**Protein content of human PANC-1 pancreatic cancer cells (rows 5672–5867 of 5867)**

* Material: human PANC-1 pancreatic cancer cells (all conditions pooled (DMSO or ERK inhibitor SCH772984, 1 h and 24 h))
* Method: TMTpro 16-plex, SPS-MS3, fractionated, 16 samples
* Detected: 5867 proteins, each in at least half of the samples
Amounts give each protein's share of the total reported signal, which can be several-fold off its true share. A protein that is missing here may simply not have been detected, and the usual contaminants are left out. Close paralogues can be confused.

5672. Nischarin (NISCH) | 1.6 ppm
5673. RING finger and CHY zinc finger domain-containing protein 1 (RCHY1) | 1.6 ppm
5674. GATOR2 complex protein WDR24 (WDR24) | 1.6 ppm
5675. Natural resistance-associated macrophage protein 2 (SLC11A2) | 1.6 ppm
5676. Transmembrane protein 62 (TMEM62) | 1.6 ppm
5677. Dehydrodolichyl diphosphate synthase complex subunit NUS1 (NUS1) | 1.6 ppm
5678. Ankyrin repeat domain-containing protein 49 (ANKRD49) | 1.6 ppm
5679. Probable fibrosin-1 (FBRS) | 1.5 ppm
5680. mRNA decay activator protein ZFP36 (ZFP36) | 1.5 ppm
5681. E3 ubiquitin-protein ligase RNFT1 (RNFT1) | 1.5 ppm
5682. Transcription factor MafK (MAFK) | 1.5 ppm
5683. Transmembrane 4 L6 family member 18 (TM4SF18) | 1.5 ppm
5684. PABIR family member 2 (PABIR2) | 1.5 ppm
5685. DNA (cytosine-5)-methyltransferase 3A (DNMT3A) | 1.5 ppm
5686. Fizzy-related protein homolog (FZR1) | 1.5 ppm
5687. Tetratricopeptide repeat protein 14 (TTC14) | 1.5 ppm
5688. U11/U12 small nuclear ribonucleoprotein 48 kDa protein (SNRNP48) | 1.5 ppm
5689. Activin receptor type-1 (ACVR1) | 1.5 ppm
5690. MAPK regulated corepressor interacting protein 2 (MCRIP2) | 1.5 ppm
5691. Polycomb group RING finger protein 3 (PCGF3) | 1.5 ppm
5692. BCL-6 corepressor-like protein 1 (BCORL1) | 1.5 ppm
5693. Cell adhesion molecule 1 (CADM1) | 1.5 ppm
5694. Induced myeloid leukemia cell differentiation protein Mcl-1 (MCL1) | 1.5 ppm
5695. Mitoferrin-2 (SLC25A28) | 1.5 ppm
5696. Probable phospholipid-transporting ATPase IIB (ATP9B) | 1.4 ppm
5697. Cryptochrome-1 (CRY1) | 1.4 ppm
5698. Chromosome transmission fidelity protein 8 homolog (CHTF8) | 1.4 ppm
5699. PH domain leucine-rich repeat-containing protein phosphatase 1 (PHLPP1) | 1.4 ppm
5700. Roquin-2 (RC3H2) | 1.4 ppm
5701. Metal regulatory transcription factor 1 (MTF1) | 1.4 ppm
5702. Coiled-coil domain-containing protein 14 (CCDC14) | 1.4 ppm
5703. Krueppel-like factor 10 (KLF10) | 1.4 ppm
5704. Methionine aminopeptidase 1D, mitochondrial (METAP1D) | 1.4 ppm
5705. Nesprin-3 (SYNE3) | 1.4 ppm
5706. KxDL motif-containing protein 1 (KXD1) | 1.4 ppm
5707. Mesoderm induction early response protein 3 (MIER3) | 1.4 ppm
5708. Protocadherin gamma-B5 (PCDHGB5/PCDHGB1/PCDHGB2) | 1.4 ppm
5709. Protein FAM204A (FAM204A) | 1.3 ppm
5710. Histone acetyltransferase KAT5 (KAT5) | 1.3 ppm
5711. Zinc transporter ZIP1 (SLC39A1) | 1.3 ppm
5712. Transcription factor E4F1 (E4F1) | 1.3 ppm
5713. RAB6A-GEF complex partner protein 2 (RGP1) | 1.3 ppm
5714. Rho GTPase-activating protein SYDE1 (SYDE1) | 1.3 ppm
5715. Vacuolar protein sorting-associated protein 37C (VPS37C) | 1.3 ppm
5716. Inhibitor of nuclear factor kappa-B kinase subunit epsilon (IKBKE) | 1.3 ppm
5717. Pro-adrenomedullin (ADM) | 1.3 ppm
5718. Y+L amino acid transporter 2 (SLC7A6) | 1.3 ppm
5719. Dol-P-Glc:Glc(2)Man(9)GlcNAc(2)-PP-Dol alpha-1,2-glucosyltransferase (ALG10B/ALG10) | 1.3 ppm
5720. Matrilin-2 (MATN2) | 1.3 ppm
5721. E3 ubiquitin-protein ligase RNF146 (RNF146) | 1.3 ppm
5722. STARD3 N-terminal-like protein (STARD3NL) | 1.3 ppm
5723. Spindle and kinetochore-associated protein 2 (SKA2) | 1.3 ppm
5724. DNA-binding protein RFXANK (RFXANK) | 1.3 ppm
5725. Protein CREG1 (CREG1) | 1.2 ppm
5726. Tetratricopeptide repeat protein 31 (TTC31) | 1.2 ppm
5727. RING finger protein 141 (RNF141) | 1.2 ppm
5728. BLOC-3 complex member HPS1 (HPS1) | 1.2 ppm
5729. Centrosomal protein 20 (CEP20) | 1.2 ppm
5730. Cytochrome c oxidase assembly factor 1 homolog (COA1) | 1.2 ppm
5731. Sorting nexin-30 (SNX30) | 1.2 ppm
5732. Protein arginine N-methyltransferase 6 (PRMT6) | 1.2 ppm
5733. Casein kinase I isoform gamma-3 (CSNK1G3) | 1.2 ppm
5734. LIM domain-binding protein 1 (LDB1) | 1.2 ppm
5735. Xylosyltransferase 2 (XYLT2) | 1.2 ppm
5736. Protein FAM222B (FAM222B) | 1.2 ppm
5737. GATA zinc finger domain-containing protein 1 (GATAD1) | 1.2 ppm
5738. Helicase ARIP4 (RAD54L2) | 1.2 ppm
5739. RING finger and SPRY domain-containing protein 1 (RSPRY1) | 1.2 ppm
5740. Glucose-induced degradation protein 4 homolog (GID4) | 1.2 ppm
5741. Protein MMS22-like (MMS22L) | 1.2 ppm
5742. Sarcoplasmic/endoplasmic reticulum calcium ATPase 3 (ATP2A3) | 1.2 ppm
5743. RNA-binding protein MEX3D (MEX3D) | 1.2 ppm
5744. Cyclin-Y-like protein 1 (CCNYL1) | 1.2 ppm
5745. RNA-binding protein 4B (RBM4B) | 1.2 ppm
5746. Biogenesis of lysosome-related organelles complex 1 subunit 4 (BLOC1S4) | 1.2 ppm
5747. Glucose-fructose oxidoreductase domain-containing protein 2 (GFOD2) | 1.1 ppm
5748. E3 ubiquitin-protein ligase COP1 (COP1) | 1.1 ppm
5749. Afadin- and alpha-actinin-binding protein (SSX2IP) | 1.1 ppm
5750. Heat shock 70 kDa protein 1-like (HSPA1L) | 1.1 ppm
5751. Centrosomal AT-AC splicing factor (CENATAC) | 1.1 ppm
5752. A disintegrin and metalloproteinase with thrombospondin motifs 15 (ADAMTS15) | 1.1 ppm
5753. INO80 complex subunit C (INO80C) | 1.1 ppm
5754. Protein ARV1 (ARV1) | 1.1 ppm
5755. E3 ubiquitin-protein ligase E3D (UBE3D) | 1.1 ppm
5756. Putative protein N-methyltransferase FAM86B1 (FAM86B1/EEF2KMT/FAM86B2/…) | 1.1 ppm
5757. Sentrin-specific protease 7 (SENP7) | 1.1 ppm
5758. Serum response factor (SRF) | 1.1 ppm
5759. Coiled-coil-helix-coiled-coil-helix domain-containing protein 7 (CHCHD7) | 1.1 ppm
5760. Cyclin-C (CCNC) | 1.1 ppm
5761. Kelch-like protein 42 (KLHL42) | 1.1 ppm
5762. Centrosomal protein POC5 (POC5) | 1.1 ppm
5763. Carboxypeptidase A4 (CPA4) | 1.1 ppm
5764. Multivesicular body subunit 12B (MVB12B) | 1.1 ppm
5765. Endoribonuclease ZC3H12A (ZC3H12A) | 1.1 ppm
5766. Ras association domain-containing protein 1 (RASSF1) | 1.1 ppm
5767. KATNB1-like protein 1 (KATNBL1) | 1 ppm
5768. Guanine nucleotide exchange factor for Rab-3A (RAB3IL1) | 1 ppm
5769. R3H domain-containing protein 2 (R3HDM2) | 1 ppm
5770. NEDD4-binding protein 2 (N4BP2) | 1 ppm
5771. Collagen triple helix repeat-containing protein 1 (CTHRC1) | 1 ppm
5772. Hereditary hemochromatosis protein (HFE) | 1 ppm
5773. GDNF-inducible zinc finger protein 1 (GZF1) | 1 ppm
5774. Zinc finger protein 3 (ZNF3) | 0.98 ppm
5775. M-phase-specific PLK1-interacting protein (MPLKIP) | 0.98 ppm
5776. Protein angel homolog 1 (ANGEL1) | 0.98 ppm
5777. Methyl-CpG-binding domain protein 4 (MBD4) | 0.98 ppm
5778. Membrane-bound transcription factor site-2 protease (MBTPS2) | 0.98 ppm
5779. Guided entry of tail-anchored proteins factor 1 (GET1) | 0.98 ppm
5780. Lysosomal dipeptide transporter MFSD1 (MFSD1) | 0.98 ppm
5781. Alpha-mannosidase 2x (MAN2A2) | 0.97 ppm
5782. Endonuclease III-like protein 1 (NTHL1) | 0.95 ppm
5783. E3 ubiquitin-protein ligase RNF4 (RNF4) | 0.94 ppm
5784. WD repeat and FYVE domain-containing protein 2 (WDFY2) | 0.94 ppm
5785. Dual specificity protein phosphatase 22 (DUSP22) | 0.92 ppm
5786. Glutaminyl-peptide cyclotransferase-like protein (QPCTL) | 0.92 ppm
5787. TNF receptor-associated factor 1 (TRAF1) | 0.91 ppm
5788. PHD finger protein 20-like protein 1 (PHF20L1) | 0.91 ppm
5789. AT-rich interactive domain-containing protein 3A (ARID3A) | 0.91 ppm
5790. Cytosolic carboxypeptidase 1 (AGTPBP1) | 0.9 ppm
5791. Transcription factor Dp-2 (TFDP2) | 0.9 ppm
5792. EF-hand calcium-binding domain-containing protein 14 (EFCAB14) | 0.89 ppm
5793. Cyclin-dependent kinase 10 (CDK10) | 0.89 ppm
5794. 2-oxoglutarate and iron-dependent oxygenase JMJD4 (JMJD4) | 0.89 ppm
5795. Carbohydrate deacetylase (YDJC) | 0.88 ppm
5796. Centromere protein V-like protein 2 (CENPVL2/CENPVL3/CENPVL1) | 0.87 ppm
5797. Casein kinase I isoform gamma-1 (CSNK1G1) | 0.86 ppm
5798. Bifunctional heparan sulfate N-deacetylase/N-sulfotransferase 3 (NDST3/NDST4) | 0.86 ppm
5799. Protein Jade-3 (JADE3) | 0.85 ppm
5800. Zinc finger protein 420 (ZNF420/ZNF404) | 0.85 ppm
5801. Coiled-coil domain-containing protein 8 (CCDC8) | 0.85 ppm
5802. Arginine-hydroxylase NDUFAF5, mitochondrial (NDUFAF5) | 0.85 ppm
5803. E3 ubiquitin-protein ligase HACE1 (HACE1) | 0.84 ppm
5804. V-set and immunoglobulin domain-containing protein 2 (VSIG2) | 0.83 ppm
5805. Clusterin-associated protein 1 (CLUAP1) | 0.83 ppm
5806. KICSTOR complex protein kaptin (KPTN) | 0.81 ppm
5807. Ankyrin repeat and SOCS box protein 6 (ASB6) | 0.81 ppm
5808. Alpha-L-iduronidase (IDUA) | 0.81 ppm
5809. E3 ubiquitin-protein ligase Topors (TOPORS) | 0.8 ppm
5810. Cytoglobin (CYGB) | 0.78 ppm
5811. Zinc finger protein 580 (ZNF580) | 0.77 ppm
5812. Protein lin-28 homolog B (LIN28B) | 0.76 ppm
5813. CDP-diacylglycerol--glycerol-3-phosphate 3-phosphatidyltransferase, mitochondrial (PGS1) | 0.76 ppm
5814. Single Ig IL-1-related receptor (SIGIRR) | 0.76 ppm
5815. Phosphatidylinositol 4,5-bisphosphate 3-kinase catalytic subunit delta isoform (PIK3CD) | 0.75 ppm
5816. Netrin-3 (NTN3/NTN1) | 0.75 ppm
5817. GPN-loop GTPase 2 (GPN2) | 0.74 ppm
5818. DNA repair protein XRCC3 (XRCC3) | 0.73 ppm
5819. Peroxisomal N(1)-acetyl-spermine/spermidine oxidase (PAOX) | 0.73 ppm
5820. Transcription factor GATA-4 (GATA4) | 0.73 ppm
5821. Protein SREK1IP1 (SREK1IP1) | 0.72 ppm
5822. LIM domain kinase 2 (LIMK2) | 0.7 ppm
5823. AMMECR1-like protein (AMMECR1L) | 0.69 ppm
5824. F-box/SPRY domain-containing protein 1 (FBXO45) | 0.68 ppm
5825. Phospholipid transfer protein C2CD2L (C2CD2L) | 0.68 ppm
5826. Zinc finger protein 668 (ZNF668) | 0.67 ppm
5827. Membrane-associated guanylate kinase, WW and PDZ domain-containing protein 3 (MAGI3) | 0.66 ppm
5828. CMP-N-acetylneuraminate-beta-galactosamide-alpha-2,3-sialyltransferase 4 (ST3GAL4) | 0.66 ppm
5829. E3 ubiquitin-protein ligase RNF5 (RNF5) | 0.65 ppm
5830. E3 ubiquitin-protein ligase TRIM37 (TRIM37) | 0.64 ppm
5831. THAP domain-containing protein 11 (THAP11) | 0.64 ppm
5832. Non-receptor tyrosine-protein kinase TNK1 (TNK1) | 0.63 ppm
5833. Runt-related transcription factor 2 (RUNX2) | 0.63 ppm
5834. Ena/VASP-like protein (EVL) | 0.62 ppm
5835. Ribosomal protein S6 kinase delta-1 (RPS6KC1) | 0.62 ppm
5836. PR domain-containing protein 11 (PRDM11) | 0.62 ppm
5837. Vasculin-like protein 1 (GPBP1L1) | 0.62 ppm
5838. Sphingomyelin phosphodiesterase (SMPD1) | 0.61 ppm
5839. BTB/POZ domain-containing protein 10 (BTBD10) | 0.59 ppm
5840. Pantothenate kinase 1 (PANK1) | 0.56 ppm
5841. Guanine nucleotide-binding protein G(o) subunit alpha (GNAO1) | 0.56 ppm
5842. MRN complex-interacting protein (MRNIP) | 0.49 ppm
5843. Phospholipid scramblase 3 (PLSCR3) | 0.49 ppm
5844. Gap junction beta-2 protein (GJB2) | 0.48 ppm
5845. Complement C1q tumor necrosis factor-related protein 6 (C1QTNF6) | 0.46 ppm
5846. Single-strand selective monofunctional uracil DNA glycosylase (SMUG1) | 0.44 ppm
5847. 5-azacytidine-induced protein 2 (AZI2) | 0.44 ppm
5848. Zinc finger protein 90 homolog (ZFP90) | 0.43 ppm
5849. Multidrug and toxin extrusion protein 1 (SLC47A1) | 0.43 ppm
5850. Activity-dependent neuroprotector homeobox protein 2 (ADNP2) | 0.41 ppm
5851. Myc proto-oncogene protein (MYC) | 0.39 ppm
5852. Solute carrier family 4 member 11 (SLC4A11) | 0.39 ppm
5853. Serine/threonine-protein kinase 16 (STK16) | 0.37 ppm
5854. Arf-GAP with SH3 domain, ANK repeat and PH domain-containing protein 3 (ASAP3) | 0.37 ppm
5855. Histone-lysine N-methyltransferase SETD1B (SETD1B) | 0.34 ppm
5856. tRNA N(3)-cytidine methyltransferase METTL2A (METTL2A) | 0.33 ppm
5857. Armadillo repeat-containing protein 7 (ARMC7) | 0.33 ppm
5858. Transmembrane protein 50B (TMEM50B) | 0.31 ppm
5859. Centrobin (CNTROB) | 0.3 ppm
5860. p53 apoptosis effector related to PMP-22 (PERP) | 0.29 ppm
5861. AP-4 complex accessory subunit RUSC2 (RUSC2) | 0.29 ppm
5862. Kelch-like protein 12 (KLHL12) | 0.26 ppm
5863. Peroxisomal targeting signal 2 receptor (PEX7) | 0.26 ppm
5864. Mitochondrial fission regulator 2 (MTFR2) | 0.21 ppm
5865. Protein WWC3 (WWC3) | 0.14 ppm
5866. Protrudin (ZFYVE27) | 0.12 ppm
5867. Structure-specific endonuclease subunit SLX4 (SLX4) | 0.034 ppm